**Cavia porcellus GC – Uncharacterized protein**

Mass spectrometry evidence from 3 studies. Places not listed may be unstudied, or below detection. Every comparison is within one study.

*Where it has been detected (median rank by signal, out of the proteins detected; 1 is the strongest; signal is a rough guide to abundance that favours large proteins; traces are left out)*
choroid	#62 of 6700 (1 study)
sclera	#240 of 6100 (1 study)
cochlea	#140 of 1300 (1 study)
retina	#2200 of 6600 (1 study)

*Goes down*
aortic constriction plus isoproterenol heart failure vs sham control [left ventricle free wall of guinea pig hearts]: 1.4x (n=4)